## dnaK (Chaperone protein DnaK), Enterococcus faecalis [Q835R7]

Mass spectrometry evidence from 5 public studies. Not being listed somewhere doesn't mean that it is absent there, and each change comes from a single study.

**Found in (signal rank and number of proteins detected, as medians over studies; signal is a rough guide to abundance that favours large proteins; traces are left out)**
- cultured cells  #5 of 1700 (3 studies, 1 to 85)
- biofilm (Proteus mirabilis with Enterococcus faecalis)  #69 of 5000 (1 study)

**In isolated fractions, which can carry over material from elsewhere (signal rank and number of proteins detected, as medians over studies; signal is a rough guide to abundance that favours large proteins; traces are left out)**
- cultured cells, soluble fraction  #61 of 1500 (1 study)

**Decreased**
- 4 h vs 1 h after dilution into fresh BHI, in Enterococcus faecalis OG1RF cultures in BHI broth: 1.9× (n=3)
- 6 h vs 1 h after dilution into fresh BHI, in Enterococcus faecalis OG1RF cultures in BHI broth: 1.7× (n=3)